Polar metabolites in human SEM leukemia cells recovered from the spleens of xenografted mice on a copper-replete diet

Human SEM acute lymphoblastic leukemia cells were engrafted into irradiated NOD-SCID mice fed a copper-replete diet. The leukemia cells were recovered from the spleen and enriched by magnetic depletion of mouse cells. Polar metabolites were then measured by targeted HILIC LC-MS. A 13C-serine tracer was given before harvest, but this list reports unlabelled metabolite pools.

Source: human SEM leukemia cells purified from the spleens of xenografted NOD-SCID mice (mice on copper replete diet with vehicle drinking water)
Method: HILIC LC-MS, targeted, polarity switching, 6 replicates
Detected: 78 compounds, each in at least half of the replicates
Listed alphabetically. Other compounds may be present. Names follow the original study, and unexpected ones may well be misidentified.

2-Aminoadipic acid
2-Hydroxyglutaric acid
3-Methyl-2-oxopentanoic acid
3-Phosphoglyceric acid
Adenine
ADP
ADP-ribose
Alanine
Allantoin
AMP
Arginine
Asparagine
Aspartic acid
ATP
Carbamoylaspartic acid
Carnitine
CDP
cis-Aconitic acid
Citric acid
Citrulline
CMP
Creatine
Creatinine
CTP
Dihydroxyacetone phosphate
Dimethylglycine
dTMP
FAD
Fumaric acid
GDP
Glucose 6-phosphate
Glutamic acid
Glutamine
Glycerol 3-phosphate
Glycine
GMP
Guanidoacetic acid
Guanosine
Histidine
Homocitrulline
Hypotaurine
Hypoxanthine
IMP
Isocitric acid
Isoleucine
Lactic acid
Leucine
Lysine
Malic acid
Methionine
Methionine sulfoxide
myo-Inositol
N-Formylmethionine
NADH
Nicotinamide
Ornithine
Phenylalanine
Phosphocholine
Phosphoenolpyruvic acid
Phosphoethanolamine
Phosphoserine
Proline
PRPP
Ribose 1-phosphate
Sarcosine
Sedoheptulose 7-phosphate
Serine
Sorbitol
Succinic acid
Taurine
Threonine
Tyrosine
UDP
UMP
Uric acid
Urocanic acid
UTP
Xanthine

The purine synthesis intermediates glycineamide ribonucleotide and AICAR are not among the listed metabolites for these splenic leukemia cells. The rest of the panel spans central carbon metabolism, amino acids and nucleotides. Some host splenocytes may remain after magnetic depletion.